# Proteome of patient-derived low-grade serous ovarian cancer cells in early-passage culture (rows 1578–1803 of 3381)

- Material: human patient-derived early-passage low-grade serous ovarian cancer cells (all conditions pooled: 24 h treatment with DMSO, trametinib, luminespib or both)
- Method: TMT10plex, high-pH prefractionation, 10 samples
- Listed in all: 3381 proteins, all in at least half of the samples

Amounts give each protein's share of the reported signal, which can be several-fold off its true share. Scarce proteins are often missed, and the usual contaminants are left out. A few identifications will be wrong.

| rank | gene | protein | abundance (ppm) |
| --- | --- | --- | --- |
| 1578 | MRPS35 | Small ribosomal subunit protein mS35 | 72 |
| 1579 | EXOC8 | Exocyst complex component 8 | 72 |
| 1580 | CAPNS1 | Calpain small subunit 1 | 72 |
| 1581 | WIPI2 | WD repeat domain phosphoinositide-interacting protein 2 | 72 |
| 1582 | BAZ1A | Bromodomain adjacent to zinc finger domain protein 1A | 72 |
| 1583 | PPME1 | Protein phosphatase methylesterase 1 | 72 |
| 1584 | NUP88 | Nuclear pore complex protein Nup88 | 72 |
| 1585 | PHIP | PH-interacting protein | 72 |
| 1586 | PSMF1 | Proteasome inhibitor PI31 subunit | 72 |
| 1587 | ORC4 | Origin recognition complex subunit 4 | 72 |
| 1588 | NEDD4L | E3 ubiquitin-protein ligase NEDD4-like | 72 |
| 1589 | LARP1 | La-related protein 1 | 72 |
| 1590 | ACAT2 | Acetyl-CoA acetyltransferase, cytosolic | 72 |
| 1591 | DCBLD2 | Discoidin, CUB and LCCL domain-containing protein 2 | 72 |
| 1592 | ADAM9 | Disintegrin and metalloproteinase domain-containing protein 9 | 72 |
| 1593 | TCERG1 | Transcription elongation regulator 1 | 71 |
| 1594 | SMPD4 | Sphingomyelin phosphodiesterase 4 | 71 |
| 1595 | GFM2 | Ribosome-releasing factor 2, mitochondrial | 71 |
| 1596 | CRYZ | Quinone oxidoreductase | 71 |
| 1597 | OSBPL11 | Oxysterol-binding protein-related protein 11 | 71 |
| 1598 | GCC2 | GRIP and coiled-coil domain-containing protein 2 | 71 |
| 1599 | STK39 | STE20/SPS1-related proline-alanine-rich protein kinase | 71 |
| 1600 | TBC1D23 | TBC1 domain family member 23 | 71 |
| 1601 | NAA50 | N-alpha-acetyltransferase 50 | 71 |
| 1602 | TTF2 | Transcription termination factor 2 | 71 |
| 1603 | ANXA4 | Annexin A4 | 71 |
| 1604 | IDH1 | Isocitrate dehydrogenase [NADP] cytoplasmic | 70 |
| 1605 | SLC25A17 | Peroxisomal membrane protein PMP34 | 70 |
| 1606 | RGPD5/RGPD8 | RANBP2-like and GRIP domain-containing protein 5/6 | 70 |
| 1607 | FOCAD | Focadhesin | 70 |
| 1608 | CDC16 | Cell division cycle protein 16 homolog | 70 |
| 1609 | ELOC | Elongin-C | 70 |
| 1610 | SLFN11 | Schlafen family member 11 | 70 |
| 1611 | RCC1L | RCC1-like G exchanging factor-like protein | 70 |
| 1612 | SCAMP3 | Secretory carrier-associated membrane protein 3 | 70 |
| 1613 | RMDN1 | Regulator of microtubule dynamics protein 1 | 70 |
| 1614 | NUDT5 | ADP-sugar pyrophosphatase | 69 |
| 1615 | ABCC1 | Multidrug resistance-associated protein 1 | 69 |
| 1616 | TDRD7 | Tudor domain-containing protein 7 | 69 |
| 1617 | XAB2 | Pre-mRNA-splicing factor SYF1 | 69 |
| 1618 | ROCK1 | Rho-associated protein kinase 1 | 69 |
| 1619 | USP24 | Ubiquitin carboxyl-terminal hydrolase 24 | 69 |
| 1620 | EMG1 | Ribosomal RNA small subunit methyltransferase NEP1 | 69 |
| 1621 | DEGS1 | Sphingolipid delta(4)-desaturase DES1 | 69 |
| 1622 | MICU2 | Calcium uptake protein 2, mitochondrial | 69 |
| 1623 | YWHAG | 14-3-3 protein gamma | 69 |
| 1624 | DNAJC11 | DnaJ homolog subfamily C member 11 | 68 |
| 1625 | CDK9 | Cyclin-dependent kinase 9 | 68 |
| 1626 | SFXN1 | Sideroflexin-1 | 68 |
| 1627 | NPTN | Neuroplastin | 68 |
| 1628 | NEDD1 | Protein NEDD1 | 68 |
| 1629 | GORASP2 | Golgi reassembly-stacking protein 2 | 68 |
| 1630 | MMUT | Methylmalonyl-CoA mutase, mitochondrial | 68 |
| 1631 | SLC25A19 | Mitochondrial thiamine pyrophosphate carrier | 68 |
| 1632 | PNO1 | RNA-binding protein PNO1 | 68 |
| 1633 | ADD3 | Gamma-adducin | 68 |
| 1634 | ERCC3 | General transcription and DNA repair factor IIH helicase/translocase subunit XPB | 68 |
| 1635 | FBXL18 | F-box/LRR-repeat protein 18 | 68 |
| 1636 | NDUFS2 | NADH dehydrogenase [ubiquinone] iron-sulfur protein 2, mitochondrial | 67 |
| 1637 | PPCS | Phosphopantothenate--cysteine ligase | 67 |
| 1638 | GRAMD2B | GRAM domain-containing protein 2B | 67 |
| 1639 | STAT5A | Signal transducer and activator of transcription 5A | 67 |
| 1640 | PSMC2 | 26S proteasome regulatory subunit 7 | 67 |
| 1641 | IPO8 | Importin-8 | 67 |
| 1642 | PCYOX1 | Prenylcysteine oxidase 1 | 67 |
| 1643 | PPM1A | Protein phosphatase 1A | 67 |
| 1644 | MAPK1 | Mitogen-activated protein kinase 1 | 67 |
| 1645 | HID1 | Protein HID1 | 66 |
| 1646 | EEFSEC | Selenocysteine-specific elongation factor | 66 |
| 1647 | TAP1 | Antigen peptide transporter 1 | 66 |
| 1648 | P4HA1 | Prolyl 4-hydroxylase subunit alpha-1 | 66 |
| 1649 | RRS1 | Ribosome biogenesis regulatory protein homolog | 66 |
| 1650 | SMARCAD1 | SWI/SNF-related matrix-associated actin-dependent regulator of chromatin subfamily A containing DEAD/H box 1 | 66 |
| 1651 | MFN1 | Mitofusin-1 | 66 |
| 1652 | CSK | Tyrosine-protein kinase CSK | 66 |
| 1653 | FAM162A | Protein FAM162A | 66 |
| 1654 | ERCC6L | DNA excision repair protein ERCC-6-like | 66 |
| 1655 | ACADM | Medium-chain specific acyl-CoA dehydrogenase, mitochondrial | 66 |
| 1656 | GOLGA4 | Golgin subfamily A member 4 | 66 |
| 1657 | ISOC1 | Isochorismatase domain-containing protein 1 | 65 |
| 1658 | POGZ | Pogo transposable element with ZNF domain | 65 |
| 1659 | PPWD1 | Peptidylprolyl isomerase domain and WD repeat-containing protein 1 | 65 |
| 1660 | TNPO2 | Transportin-2 | 65 |
| 1661 | G3BP1 | Ras GTPase-activating protein-binding protein 1 | 65 |
| 1662 | JAK1 | Tyrosine-protein kinase JAK1 | 65 |
| 1663 | MORC2 | ATPase MORC2 | 65 |
| 1664 | KMT2D | Histone-lysine N-methyltransferase 2D | 65 |
| 1665 | RBM8A | RNA-binding protein 8A | 65 |
| 1666 | AGRN | Agrin | 65 |
| 1667 | LAMB1 | Laminin subunit beta-1 | 65 |
| 1668 | RALA | Ras-related protein Ral-A | 65 |
| 1669 | SMC5 | Structural maintenance of chromosomes protein 5 | 65 |
| 1670 | UPP1 | Uridine phosphorylase 1 | 65 |
| 1671 | TMEM165 | Putative divalent cation/proton antiporter TMEM165 | 65 |
| 1672 | DHX32 | Putative pre-mRNA-splicing factor ATP-dependent RNA helicase DHX32 | 65 |
| 1673 | FXR2 | RNA-binding protein FXR2 | 65 |
| 1674 | RABGGTB | Geranylgeranyl transferase type-2 subunit beta | 64 |
| 1675 | SLC7A1/SLC7A2 | High affinity cationic amino acid transporter 1 | 64 |
| 1676 | COG5 | Conserved oligomeric Golgi complex subunit 5 | 64 |
| 1677 | SF3B2 | Splicing factor 3B subunit 2 | 64 |
| 1678 | INTS1 | Integrator complex subunit 1 | 64 |
| 1679 | MAGED2 | Melanoma-associated antigen D2 | 64 |
| 1680 | ELOVL1 | Very long chain fatty acid elongase 1 | 64 |
| 1681 | STK3 | Serine/threonine-protein kinase 3 | 64 |
| 1682 | PEX3 | Peroxisomal biogenesis factor 3 | 64 |
| 1683 | TIMM50 | Mitochondrial import inner membrane translocase subunit TIM50 | 64 |
| 1684 | CLASP2 | CLIP-associating protein 2 | 64 |
| 1685 | NELFB | Negative elongation factor B | 63 |
| 1686 | PGM3 | Phosphoacetylglucosamine mutase | 63 |
| 1687 | CCDC47 | PAT complex subunit CCDC47 | 63 |
| 1688 | PANK4 | 4'-phosphopantetheine phosphatase | 63 |
| 1689 | ANO6 | Anoctamin-6 | 63 |
| 1690 | GAK | Cyclin-G-associated kinase | 63 |
| 1691 | CYCS | Cytochrome c | 63 |
| 1692 | PARK7 | Parkinson disease protein 7 | 63 |
| 1693 | DYNLT1 | Dynein light chain Tctex-type 1 | 63 |
| 1694 | SLC35F2 | Solute carrier family 35 member F2 | 63 |
| 1695 | PLOD2 | Procollagen-lysine,2-oxoglutarate 5-dioxygenase 2 | 63 |
| 1696 | THOC5 | THO complex subunit 5 | 63 |
| 1697 | HEBP2 | Heme-binding protein 2 | 63 |
| 1698 | NUBP2 | Cytosolic Fe-S cluster assembly factor NUBP2 | 62 |
| 1699 | PGM1 | Phosphoglucomutase-1 | 62 |
| 1700 | ACSF3 | Malonate--CoA ligase ACSF3, mitochondrial | 62 |
| 1701 | SRSF9 | Serine/arginine-rich splicing factor 9 | 62 |
| 1702 | AKAP12 | A-kinase anchor protein 12 | 62 |
| 1703 | NUDT2 | Bis(5'-nucleosyl)-tetraphosphatase [asymmetrical] | 62 |
| 1704 | ATR | Serine/threonine-protein kinase ATR | 62 |
| 1705 | IL18 | Interleukin-18 | 62 |
| 1706 | CSNK2B | Casein kinase II subunit beta | 62 |
| 1707 | CNOT7 | CCR4-NOT transcription complex subunit 7 | 62 |
| 1708 | MAD2L1 | Mitotic spindle assembly checkpoint protein MAD2A | 61 |
| 1709 | SPAG1 | Sperm-associated antigen 1 | 61 |
| 1710 | ANAPC7 | Anaphase-promoting complex subunit 7 | 61 |
| 1711 | KDM1A | Lysine-specific histone demethylase 1A | 61 |
| 1712 | L2HGDH | L-2-hydroxyglutarate dehydrogenase, mitochondrial | 61 |
| 1713 | PHLDB2 | Pleckstrin homology-like domain family B member 2 | 61 |
| 1714 | WDHD1 | WD repeat and HMG-box DNA-binding protein 1 | 61 |
| 1715 | RPL23 | Large ribosomal subunit protein uL14 | 61 |
| 1716 | SPCS2 | Signal peptidase complex subunit 2 | 61 |
| 1717 | ATG16L1 | Autophagy-related protein 16-1 | 61 |
| 1718 | NUFIP2 | FMR1-interacting protein NUFIP2 | 61 |
| 1719 | LSM12 | Protein LSM12 | 61 |
| 1720 | MORC3 | MORC family CW-type zinc finger protein 3 | 61 |
| 1721 | BRCC3 | Lys-63-specific deubiquitinase BRCC36 | 61 |
| 1722 | MICAL2 | [F-actin]-monooxygenase MICAL2 | 61 |
| 1723 | METTL13 | eEF1A lysine and N-terminal methyltransferase | 61 |
| 1724 | URB2 | Unhealthy ribosome biogenesis protein 2 homolog | 61 |
| 1725 | ABRAXAS2 | BRISC complex subunit Abraxas 2 | 60 |
| 1726 | COG4 | Conserved oligomeric Golgi complex subunit 4 | 60 |
| 1727 | OXSR1 | Serine/threonine-protein kinase OSR1 | 60 |
| 1728 | ZNF326 | DBIRD complex subunit ZNF326 | 60 |
| 1729 | RPS6KA1 | Ribosomal protein S6 kinase alpha-1 | 60 |
| 1730 | HPS3 | BLOC-2 complex member HPS3 | 60 |
| 1731 | ABCB8 | Mitochondrial potassium channel ATP-binding subunit | 60 |
| 1732 | WASHC4 | WASH complex subunit 4 | 60 |
| 1733 | EIF4H | Eukaryotic translation initiation factor 4H | 60 |
| 1734 | WAPL | Wings apart-like protein homolog | 60 |
| 1735 | GALK1 | Galactokinase | 60 |
| 1736 | NUB1 | NEDD8 ultimate buster 1 | 60 |
| 1737 | SRP72 | Signal recognition particle subunit SRP72 | 60 |
| 1738 | CLASP1 | CLIP-associating protein 1 | 60 |
| 1739 | AACS | Acetoacetyl-CoA synthetase | 60 |
| 1740 | GPATCH4 | G patch domain-containing protein 4 | 60 |
| 1741 | PPP1R9B | Neurabin-2 | 60 |
| 1742 | MTR | Methionine synthase | 59 |
| 1743 | MAIP1 | m-AAA protease-interacting protein 1, mitochondrial | 59 |
| 1744 | KPNA1 | Importin subunit alpha-5 | 59 |
| 1745 | ERAP2 | Endoplasmic reticulum aminopeptidase 2 | 59 |
| 1746 | HPS6 | BLOC-2 complex member HPS6 | 59 |
| 1747 | MROH1 | Maestro heat-like repeat-containing protein family member 1 | 59 |
| 1748 | NF1 | Neurofibromin | 59 |
| 1749 | EED | Polycomb protein EED | 59 |
| 1750 | PTBP3 | Polypyrimidine tract-binding protein 3 | 59 |
| 1751 | MRPL4 | Large ribosomal subunit protein uL4m | 59 |
| 1752 | MYCBP2 | E3 ubiquitin-protein ligase MYCBP2 | 59 |
| 1753 | DHX57 | Putative ATP-dependent RNA helicase DHX57 | 59 |
| 1754 | BCS1L | Mitochondrial chaperone BCS1 | 59 |
| 1755 | PLCB3 | 1-phosphatidylinositol 4,5-bisphosphate phosphodiesterase beta-3 | 59 |
| 1756 | NLN | Neurolysin, mitochondrial | 59 |
| 1757 | LANCL2 | LanC-like protein 2 | 58 |
| 1758 | GALNT6 | Polypeptide N-acetylgalactosaminyltransferase 6 | 58 |
| 1759 | RFC3 | Replication factor C subunit 3 | 58 |
| 1760 | ADISSP | Adipose-secreted signaling protein | 58 |
| 1761 | PEPD | Xaa-Pro dipeptidase | 58 |
| 1762 | VPS41 | Vacuolar protein sorting-associated protein 41 homolog | 58 |
| 1763 | HSPBP1 | Hsp70-binding protein 1 | 58 |
| 1764 | RPL22L1 | Ribosomal protein eL22-like | 58 |
| 1765 | GNE | Bifunctional UDP-N-acetylglucosamine 2-epimerase/N-acetylmannosamine kinase | 58 |
| 1766 | SMYD5 | Protein-lysine N-trimethyltransferase SMYD5 | 58 |
| 1767 | NPM1 | Nucleophosmin | 57 |
| 1768 | PYCR2 | Pyrroline-5-carboxylate reductase 2 | 57 |
| 1769 | UBE2A | Ubiquitin-conjugating enzyme E2 A | 57 |
| 1770 | CENPF | Centromere protein F | 57 |
| 1771 | AAR2 | Protein AAR2 homolog | 57 |
| 1772 | ATP13A1 | Endoplasmic reticulum transmembrane helix translocase | 57 |
| 1773 | NT5C3A | Cytosolic 5'-nucleotidase 3A | 57 |
| 1774 | UBE4B | Ubiquitin conjugation factor E4 B | 57 |
| 1775 | NDUFS3 | NADH dehydrogenase [ubiquinone] iron-sulfur protein 3, mitochondrial | 57 |
| 1776 | RTKN | Rhotekin | 57 |
| 1777 | TRMT11 | tRNA (guanine(10)-N(2))-methyltransferase TRMT11 | 57 |
| 1778 | CTSC | Dipeptidyl peptidase 1 | 56 |
| 1779 | LNPK | Endoplasmic reticulum junction formation protein lunapark | 56 |
| 1780 | FHIP2A | FHF complex subunit HOOK interacting protein 2A | 56 |
| 1781 | NOA1 | Nitric oxide-associated protein 1 | 56 |
| 1782 | MGLL | Monoglyceride lipase | 56 |
| 1783 | EIF1AX/EIF1AY | Eukaryotic translation initiation factor 1A, X-chromosomal | 56 |
| 1784 | ARHGEF2 | Rho guanine nucleotide exchange factor 2 | 56 |
| 1785 | RANGAP1 | Ran GTPase-activating protein 1 | 56 |
| 1786 | SHCBP1 | SHC SH2 domain-binding protein 1 | 56 |
| 1787 | VAV1 | Proto-oncogene vav | 56 |
| 1788 | DDX24 | ATP-dependent RNA helicase DDX24 | 56 |
| 1789 | SMG1 | Serine/threonine-protein kinase SMG1 | 56 |
| 1790 | DICER1 | Endoribonuclease Dicer | 56 |
| 1791 | PAM16 | Mitochondrial import inner membrane translocase subunit TIM16 | 55 |
| 1792 | PATL1 | Protein PAT1 homolog 1 | 55 |
| 1793 | IFT25 | Intraflagellar transport protein 25 homolog | 55 |
| 1794 | SH3PXD2B | SH3 and PX domain-containing protein 2B | 55 |
| 1795 | RBM12B | RNA-binding protein 12B | 55 |
| 1796 | PPP2R5D | Serine/threonine-protein phosphatase 2A 56 kDa regulatory subunit delta isoform | 55 |
| 1797 | TSPO | Translocator protein | 55 |
| 1798 | TRAF2 | TNF receptor-associated factor 2 | 55 |
| 1799 | POLDIP2 | Polymerase delta-interacting protein 2 | 55 |
| 1800 | SENP3 | Sentrin-specific protease 3 | 55 |
| 1801 | SEC61A1 | Protein transport protein Sec61 subunit alpha isoform 1 | 55 |
| 1802 | COPS5 | COP9 signalosome complex subunit 5 | 55 |
| 1803 | UBR2 | E3 ubiquitin-protein ligase UBR2 | 55 |